# Forkhead box protein P4 (FOXP4) in Homo sapiens [Q8IVH2]

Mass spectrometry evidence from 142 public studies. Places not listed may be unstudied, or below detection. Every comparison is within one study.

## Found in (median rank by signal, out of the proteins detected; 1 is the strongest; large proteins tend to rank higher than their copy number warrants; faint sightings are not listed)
Merkel cell carcinoma xenograft tumor (Homo sapiens with Mus musculus)	rank 3300 of 11000 (1 study)
SK-MEL-28 cells	rank 3700 of 11000 (1 study)
OCI-AML3 cells	rank 1900 of 2900 (1 study)
K029A cells	rank 3100 of 6600 (1 study)
THP-1 cells	rank 3100 of 6500 (2 studies, 2100 to 4100)
prostate cancer organoids	rank 3400 of 7100 (1 study)
KBM-7 cells	rank 3500 of 7500 (1 study)
WaGa cells (Homo sapiens with Merkel cell polyomavirus)	rank 2600 of 4200 (1 study)
D283 Med cells	rank 4000 of 9600 (1 study)
PeTa cells	rank 2500 of 3700 (1 study)
neural progenitor cells	rank 3700 of 7500 (2 studies, 3000 to 4300)
LM2 cells	rank 3700 of 7100 (1 study)
MCF7 and T47D cells	rank 3800 of 7400 (1 study)
embryonic stem cells	rank 4000 of 8300 (2 studies, 3200 to 4800)
skin tumor	rank 3600 of 6500 (1 study)
Flp-In T-REx 293 cells	rank 4100 of 8300 (1 study)
HCT116 cells	rank 4300 of 9000 (2 studies, 3000 to 5700)
stem cell-derived islets	rank 3100 of 4700 (1 study)
MDA-MB-231 cells	rank 4400 of 9300 (5 studies, 3200 to 6100)
U937 cells	rank 3200 of 4900 (3 studies, 2800 to 3900)
NCI-H1975 cells	rank 4100 of 7900 (1 study)
HT-1080 cells	rank 4500 of 8900 (1 study)
Caco-2 cells	rank 3900 of 6300 (2 studies, 3200 to 4600)
RC-K8 cells	rank 4400 of 7800 (1 study)
Jurkat cells	rank 4600 of 8400 (2 studies, 3400 to 5800)
MFM223 and MDA-MB-231 cells	rank 4200 of 6900 (1 study)
MEL202 R625G-DEG cells	rank 4600 of 7900 (1 study)
HMC3 cells	rank 4600 of 8100 (2 studies, 3900 to 5400)
renal proximal tubular epithelial cells (Homo sapiens with BK polyomavirus)	rank 4500 of 7500 (1 study)
colorectal cancer organoids	rank 4100 of 6300 (2 studies)
LPS141 cells	rank 4700 of 8200 (1 study)
Huh7 cells (Homo sapiens with Severe acute respiratory syndrome coronavirus 2)	rank 4600 of 7600 (1 study)
NALM-6 cells	rank 4700 of 8100 (1 study)
renal proximal tubular epithelial cells	rank 4600 of 7500 (1 study)
Caco-2 cells (Homo sapiens with Severe acute respiratory syndrome coronavirus 2)	rank 4600 of 7400 (1 study)
293T cells (Homo sapiens with Severe acute respiratory syndrome coronavirus 2)	rank 4700 of 7600 (1 study)
HepG2 cells	rank 4800 of 8000 (8 studies, middle half 4500 to 5300)
Huh7 cells (Homo sapiens with SARS coronavirus)	rank 4300 of 6500 (1 study)
293T cells	rank 4700 of 7600 (1 study)
induced pluripotent stem cells	rank 4600 of 7200 (2 studies, 4200 to 5000)
iPSC-derived cardiomyocytes	rank 5700 of 11000 (1 study)
Huh7 cells	rank 4700 of 7600 (5 studies, 4400 to 5100)
U2OS cells	rank 4900 of 8000 (5 studies, 4200 to 6400)
GP2d cells	rank 4500 of 6700 (1 study)
pancreatic islets	rank 4600 of 6900 (1 study)
HAP1 cells	rank 5300 of 9000 (2 studies, 4300 to 6200)
HMy2.C1R cells	rank 4900 of 7700 (1 study)
MCF-7 cells	rank 4900 of 7800 (7 studies, 2900 to 5700)
SW1463 cells	rank 5200 of 8600 (1 study)
cultured breast cell line	rank 4700 of 6900 (1 study)
BT-474 cells	rank 5000 of 8000 (2 studies, 3800 to 6200)
K562 cells	rank 5100 of 8100 (5 studies, 3900 to 5200)
SW620 cells	rank 5100 of 7900 (1 study)
OECM-1 cells	rank 4700 of 6700 (1 study)
SW480 cells	rank 5100 of 7900 (1 study)
lymphoma cell lines	rank 5500 of 9100 (1 study)
TT cells	rank 5200 of 8100 (1 study)
SK-MEL-147 cells	rank 5200 of 8000 (1 study)
embryoid bodies	rank 5500 of 9000 (1 study)
urothelial cells (Homo sapiens with BK polyomavirus)	rank 5100 of 7500 (1 study)
MDA-MB-468 cells	rank 6100 of 11000 (1 study)
HT-29 cells	rank 5300 of 8000 (2 studies, 4200 to 6400)
HEK293T cells	rank 5300 of 8100 (5 studies, 3500 to 5700)
PC-3 cells	rank 5200 of 7700 (2 studies, 4100 to 6300)
lentoid bodies	rank 5600 of 8700 (1 study)
GAMG cells	rank 5100 of 7400 (1 study)
HEK293 cells	rank 5600 of 8900 (4 studies, 3400 to 6900)
colon organoids	rank 5200 of 7500 (1 study)
mammary xenograft tumor (Homo sapiens with Mus musculus)	rank 5400 of 8100 (1 study)
prostate cancer cells	rank 6100 of 9600 (1 study)
head and neck squamous cell carcinoma tumor	rank 6000 of 9200 (1 study)
T-REx-293 cells	rank 5900 of 8900 (1 study)
LS180 cells	rank 6600 of 11000 (1 study)
1321N1 cells	rank 7000 of 11000 (1 study)

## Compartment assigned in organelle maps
nucleus	NCI-H1568 cells, NCI-H1975 cells, NCI-H2009 cells, HEK293 cells
nucleosol	HCC827 cells, MCF7 cells, NCI-H322 cells

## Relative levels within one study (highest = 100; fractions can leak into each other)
HCC1187 cells 100, HCC1937 cells 15, LCC2 cells 13, HCC70 cells 13, down to SK-BR-3 cells 10
SUM185PE cells 100, HCC2157 cells 81, MDA-MB-453 cells 75, MDA-MB-231 cells 69, down to BT-549 cells 50
NCI-H1975 cells 100, MCF7 cells 94, LPS141 cells 75, SK-MEL-147 cells 52, down to NCI-H2030 cells 26
fractions of neural stem cells: nucleus 100, whole 27, cytosol 7

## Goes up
DZNep vs vehicle, SARS-CoV-2 infected — human A549-ACE2 cells — quantified only in SARS-CoV-2 DZNep (n=4)
embryoid body differentiation vs undifferentiated stem cells — embryoid bodies differentiated from human H9 embryonic stem cells vs human H9 embryonic stem cells — 1.6x (n=3)
chronic heat stress 39 °C for 1 day vs 37 °C, wild type — human HEK293T cells — 1.7x (n=3)
chronic heat stress 39 °C for 4 days vs 37 °C, wild type — human HEK293T cells — 1.6x (n=3)
chronic heat stress 39 °C for 4 days vs 37 °C, Hsp90α knockout — human HEK293T cells — 1.5x (n=3)
MLN4924 vs DMSO in complete medium — human HEK293T cells — 1.6x (n=4)
C6L-deleted vs wild-type vaccinia virus infection (12 h) — human HFFF-TERT fibroblasts — 2.6x (n=3)
MG132 (from 2 h after infection) vs no MG132, in vaccinia virus infection at 12 h — human HFFF-TERT fibroblasts — 4.5x (n=3)
day 1 vs day 0 of neuronal differentiation — H9 human embryonic stem cells differentiating into induced neurons by NGN2 induction — 1.6x (n=2)
day 2 vs day 0 of neuronal differentiation — H9 human embryonic stem cells differentiating into induced neurons by NGN2 induction — 2.3x (n=2)
day 4 vs day 0 of neuronal differentiation — H9 human embryonic stem cells differentiating into induced neurons by NGN2 induction — 4.1x (n=2)
day 6 vs day 0 of neuronal differentiation — H9 human embryonic stem cells differentiating into induced neurons by NGN2 induction — 3.5x (n=2); this study has 4 more such comparisons
day 17 of differentiation vs day 0 — human induced pluripotent stem cells differentiated into keratinocytes in culture — quantified only in Day 17 (n=5)
day 3 vs day 0 of doxycycline-induced NGN3 differentiation — human NGN3-inducible iPSC-derived neurons (NGN3m line) differentiated in culture — 2.5x (n=3)
day 9 of differentiation vs day 0 iPSCs — human Ff-I01 iPSCs differentiated into hepatocyte-like cells in 2D culture — 2x (n=3)
day 11 of differentiation vs day 0 iPSCs — human Ff-I01 iPSCs differentiated into hepatocyte-like cells in 2D culture — 3.2x (n=3)
day 13 of differentiation vs day 0 iPSCs — human Ff-I01 iPSCs differentiated into hepatocyte-like cells in 2D culture — 2x (n=3)
large cell neuroendocrine carcinoma vs adenocarcinoma — early-stage non-small cell lung cancer tumours — 1.6x (n=10)
radioresistant vs parental (radiosensitive) — human MDA-MB-231 triple-negative breast cancer cells — 1.6x (n=3)
heterozygous USP7 knockout vs wild type, differentiated — human SH-SY5Y neuroblastoma cells — 2.3x (n=3)
FT671 vs DMSO, undifferentiated — human SH-SY5Y neuroblastoma cells — 1.9x (n=3)
8 days vs 0 min of differentiation — human pluripotent stem cells differentiating into cerebral organoids — 2.2x (n=4)
2% DMSO vs N2B27 medium without DMSO — human naive pluripotent stem cells differentiated in 2D culture toward trophectoderm — 2.1x

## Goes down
6 Gy irradiation (48 h) vs untreated, in PBRM1 knockout cells — human 1BR3-hTERT immortalized fibroblasts — 1.6x (n=2)
gefitinib (48 h) vs untreated, both with control siRNA — human A431 epidermoid carcinoma cells — 1.4x (n=3)
differentiated cells vs stem cells — differentiated epithelial cells of human colon organoids grown in vitro vs stem cells of human colon organoids grown in vitro — 1.6x (n=3)
cortical organoids (IDMA medium) vs undifferentiated iPSCs — 10-week cortical organoids differentiated from human induced pluripotent stem cells vs human induced pluripotent stem cells (UCLiOO017-A-1 line) — quantified only in iPSC (n=3)
covalent PIN1 inhibitor CL41 vs DMSO — cultured human cells — 1.3x (n=2)
auxin-induced UPF1 depletion (24 h) vs DMSO — human HCT116 cells with auxin-inducible degron-tagged UPF1 — 1.5x (n=4)
narciclasine (24 h) vs DMSO — human HMC3 microglial cells — 2.4x (n=3)
Torin2 (24 h) vs DMSO — human HMC3 microglial cells — 1.8x (n=3)
25 µM mitragynine (24 h) vs DMSO vehicle — human HT-29 colorectal adenocarcinoma cells — 1.7x (n=5)
50 µM mitragynine (24 h) vs DMSO vehicle — human HT-29 colorectal adenocarcinoma cells — quantified only in vehicle control (n=5)
replicative senescent vs proliferative — NP-40-insoluble fraction of human IMR90 lung fibroblasts — 1.5x (n=4)
replicative senescent vs proliferative, both ATP-supplemented — NP-40-insoluble fraction of human IMR90 lung fibroblasts — 1.7x (n=4)
replicative senescent vs proliferative, both ATP-supplemented — NP-40-soluble fraction of human IMR90 lung fibroblasts — 1.7x (n=4)
DMAG-17 (3 days) vs untreated — proliferative early-passage human IMR90 lung fibroblasts — 1.9x (n=3)
serum starvation (0.01% FBS, 1 day) vs complete medium — proliferative early-passage human IMR90 lung fibroblasts — 1.7x (n=3)
day 7 of neuronal induction vs undifferentiated iPSCs — human iPSC-derived cells carrying doxycycline-inducible NGN2, cultured feeder-free — 3.3x (n=3)
day 14 of neuronal induction vs undifferentiated iPSCs — human iPSC-derived cells carrying doxycycline-inducible NGN2, cultured feeder-free — 1.8x (n=3)
day 60 vs day 5 of maturation, wild type — human iPSC-derived cardiomyocytes — 13x (n=3)
day 5 vs day 3 of doxycycline-induced NGN3 differentiation — human NGN3-inducible iPSC-derived neurons (NGN3m line) differentiated in culture — quantified only in Day 3 (n=3)
apical-out suspension culture vs Matrigel culture, both in differentiation medium for 6 days — human jejunal enteroids derived from adult stem cells — quantified only in Matrigel enteroids (n=4)
compound T (48 h) vs DMSO — human LNCaP cells — 2.4x (n=3)
IFN-γ (48 h) vs no IFN-γ, both with negative control siRNA — human NCI-H1944 lung adenocarcinoma cells — 1.8x (n=3)
RMC-7977 (168 h) vs DMSO — human PANC-1 pancreatic cancer cells — 1.6x (n=3)
5 uM brequinar (7 days) vs DMSO — human PaTu-8902 pancreatic cancer cells — 1.5x (n=3)
compound T (48 h) vs DMSO — human PC3 cells — 2.5x (n=3)
differentiation for 10 days vs undifferentiated, wild type — human SH-SY5Y neuroblastoma cells — 1.9x (n=3)
H2O2 (60 min) vs untreated — chromatin fraction of human U2OS cells — 2.6x (n=4)

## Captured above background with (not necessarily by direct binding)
PU.1 ΔQ-BirA vs NLS-BirA — BirA fusion streptavidin pull-downs from human CTV-1 cells — 5.7x (n=3)
IL-23alpha co-IP vs empty vector, both UV-irradiated — co-immunoprecipitates from transfected human cells — 4.7x (n=3)
Sid bait pull-down vs resin without bait, untreated cells — Sid-bait resin pull-downs from human cultured cells — quantified only in untreated, Sid (n=3)
Sid bait pull-down vs resin without bait, monensin-treated cells — Sid-bait resin pull-downs from human cultured cells — quantified only in monensin, Sid (n=3)
BirA*-GR pull-down vs BirA* alone, both with dexamethasone — BioID streptavidin pull-downs of BirA*-GR from human Flp-In T-REx 293 cells vs streptavidin pull-downs of BirA* control from human Flp-In T-REx 293 cells — quantified only in GR Dex (n=2)
GlcNAz labeling vs no GlcNAz — GlcNAz click-chemistry pull-downs from human HEK293T cells — 6.3x (n=3)
MAFG miniTurbo pull-down (DMSO) vs NLS-miniTurbo control — streptavidin pull-downs of biotinylated proteins from human HEK293T cells expressing miniTurbo fusions — quantified only in MAFG DMSO (n=2)
GFP-LSD1 pull-down vs control pull-down — anti-GFP pull-downs from nuclear extracts of human K562 cells — 3.3x (n=3)
C/EBPα p42-BirA vs BirA alone — neutravidin pull-downs of biotinylated proteins from human NB4 cells expressing BirA ligase — 7.9x (n=8)
C/EBPα p30-BirA vs BirA alone — neutravidin pull-downs of biotinylated proteins from human NB4 cells expressing BirA ligase — 8.4x (n=4)
NS2A BioID vs negative control — BioID proximity-labelled proteins from human T-REx HEK293 cells — 6.5x (n=3)
TurboID-TAp53β pull-down vs TurboID alone — streptavidin pull-downs from human U2OS Flp-In T-REx cells expressing TurboID fusions, induced with tetracycline for 24 h — quantified only in TAp53β (n=3)
TurboID-Δ133p53α pull-down vs TurboID alone — streptavidin pull-downs from human U2OS Flp-In T-REx cells expressing TurboID fusions, induced with tetracycline for 24 h — quantified only in Δ133p53α (n=3)
TurboID-Δ40p53α pull-down vs TurboID alone — streptavidin pull-downs from human U2OS Flp-In T-REx cells expressing TurboID fusions, induced with tetracycline for 24 h — quantified only in Δ40p53α (n=3)

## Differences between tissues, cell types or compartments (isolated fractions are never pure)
nuclear fraction vs cytoplasmic fraction — Homo sapiens HEK293F cells — quantified only in nucleus input (n=4)
nucleus vs whole cell input — human neural stem cells — 3.6x higher (n=4)
nucleus vs cytosol — human neural stem cells — 13x higher (n=4)

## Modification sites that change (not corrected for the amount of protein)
S291 phosphorylation (Q8IVH2): 10% serum (10 min) vs untreated — human HaCaT cells — 54x higher (n=4)
S291 phosphorylation (Q8IVH2): glucagon vs vehicle — human hepatocellular carcinoma cells, phosphopeptide-enriched — 3.9x higher (n=4)
S291 phosphorylation (Q8IVH2): EGF 5 nM (10 min) vs unstimulated in parental cells — human MCF7 breast cancer cells — 14x higher (n=3)
S291 phosphorylation (Q8IVH2): 2 µM rosiglitazone vs solvent control — differentiated human SGBS adipocytes at day 12 — 1.7x lower (n=4)
S291 phosphorylation (Q8IVH2): differentiated adipocytes (solvent) vs preadipocytes — differentiated human SGBS adipocytes at day 12 vs human SGBS preadipocytes — 1.9x lower (n=4)
S291 phosphorylation (Q8IVH2): additional 10% serum (10 min) vs untreated — human SU-DHL-4 cells — 4.5x higher (n=4)
S442 phosphorylation (Q8IVH2): brigatinib (2.5 µM, 24 h) vs untreated — human OVCAR-8 ovarian cancer cells — 2.1x lower (n=3)
S448 phosphorylation (Q8IVH2): 10% serum (10 min) vs untreated — human ML-1 cells — 2.5x lower (n=4)
S554 phosphorylation (Q8IVH2): 30 min anti-IgM stimulation vs unstimulated, both with DMSO solvent — human BL-2 Burkitt lymphoma cells — 1.8x higher (n=2)
S554 phosphorylation (Q8IVH2): 10% serum (10 min) vs untreated — human cardiac myocytes (HCM) in culture — 2.9x higher (n=4)
S554 phosphorylation (Q8IVH2): 10% serum (10 min) vs untreated — human DLD-1 cells — 1.8x higher (n=4)
S554 phosphorylation (Q8IVH2): 10% serum (10 min) vs untreated — human ML-1 cells — 1.8x higher (n=4)
S554 phosphorylation (Q8IVH2): DYRK1A(WT)-SFB overexpression vs parental — human RPE-1 retinal pigment epithelial cells — 1.6x lower (n=4)
S554 phosphorylation (Q8IVH2): kinase-dead DYRK1A(K188R)-SFB vs wild-type DYRK1A-SFB overexpression — human RPE-1 retinal pigment epithelial cells — 1.5x higher (n=4)
S554 phosphorylation (Q8IVH2): 4 days vs 0 min of differentiation — human pluripotent stem cells differentiating into cerebral organoids — 1.6x higher (n=4)
S554 phosphorylation (Q8IVH2): 8 days vs 0 min of differentiation — human pluripotent stem cells differentiating into cerebral organoids — 2.5x higher (n=4)
S86 phosphorylation (Q8IVH2): DYRK1B-SFB overexpression (doxycycline, 36 h) vs DYRK1B control line — human RPE1 epithelial cells — 2.3x lower (n=2)
T556 phosphorylation (Q8IVH2): USP7 inhibitor (2 h) vs untreated — human retinal pigment epithelial cells — 1.5x higher (n=3)
T556 phosphorylation (Q8IVH2): USP7 inhibitor (4 h) vs untreated — human retinal pigment epithelial cells — 1.5x higher (n=2)
T556 phosphorylation (Q8IVH2): okadaic acid vs untreated — human retinal pigment epithelial cells — 1.6x higher (n=3)